# Ig-like domain-containing protein (A0A287BAB3) in Sus scrofa

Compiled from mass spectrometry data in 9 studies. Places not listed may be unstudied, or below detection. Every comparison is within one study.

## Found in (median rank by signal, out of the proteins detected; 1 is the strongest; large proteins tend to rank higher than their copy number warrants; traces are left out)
breast — rank 8 of 2200 (1 study)
jejunum — rank 19 of 3500 (1 study)
heart — rank 30 of 2400 (1 study)
heart left ventricle — rank 45 of 3500 (1 study)
proximal colon — rank 64 of 3500 (1 study)
distal colon — rank 87 of 3200 (1 study)
stomach pylorus — rank 89 of 3000 (1 study)
ileal contents — rank 34 of 270 (1 study)
duodenum — rank 150 of 3500 (1 study)
cecum — rank 440 of 3500 (1 study)
skeletal muscle — rank 230 of 780 (1 study)
stomach fundus — rank 410 of 2400 (1 study)
ileum — rank 800 of 3300 (1 study)
caudate nucleus — rank 2600 of 5100 (1 study)

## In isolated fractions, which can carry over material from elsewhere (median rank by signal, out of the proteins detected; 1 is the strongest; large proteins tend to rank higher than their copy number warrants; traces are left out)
breast, decellularized extracellular matrix — rank 71 of 1300 (1 study)
gastric parietal cells, tubulovesicles — rank 210 of 2400 (1 study)
gastric parietal cells, stimulation-associated vesicles — rank 220 of 2400 (1 study)
blood plasma, depleted of abundant proteins — rank 190 of 1100 (1 study)